**Sus scrofa CALM3 – Uncharacterized protein**

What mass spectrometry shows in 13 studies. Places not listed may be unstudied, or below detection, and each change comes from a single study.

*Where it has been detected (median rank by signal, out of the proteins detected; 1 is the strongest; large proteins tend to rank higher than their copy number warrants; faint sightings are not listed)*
sperm | #15 of 1800 (1 study)
caudate nucleus | #26 of 5100 (1 study)
cerebral cortex | #25 of 4600 (1 study)
endometrium | #34 of 5100 (1 study)
glomerulus | #20 of 1400 (1 study)
sperm | #32 of 1700 (1 study)
oocytes | #36 of 1700 (1 study)
right atrium | #210 of 5200 (1 study)
left atrium | #220 of 5200 (1 study)
breast | #160 of 2200 (1 study)
left ventricle | #240 of 5000 (1 study)
right ventricle | #260 of 5000 (1 study)
distal colon | #270 of 3200 (1 study)
stomach pylorus | #300 of 3000 (1 study)
jejunum | #330 of 3500 (1 study)
bladder urothelium | #140 of 490 (1 study)
ileum | #470 of 3300 (1 study)
proximal colon | #530 of 3500 (1 study)
duodenum | #560 of 3500 (1 study)
cerebrospinal fluid | #320 of 740 (1 study)
stomach fundus | #720 of 2400 (1 study)
cecum | #1000 of 3500 (1 study)
lung | #1400 of 6100 (1 study)
kidney | #2000 of 3300 (1 study)

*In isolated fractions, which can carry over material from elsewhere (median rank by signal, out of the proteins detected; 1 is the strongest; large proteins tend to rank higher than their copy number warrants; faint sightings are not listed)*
stomach, extracellular matrix | #120 of 560 (1 study)
small intestine, decellularized extracellular matrix | #180 of 730 (1 study)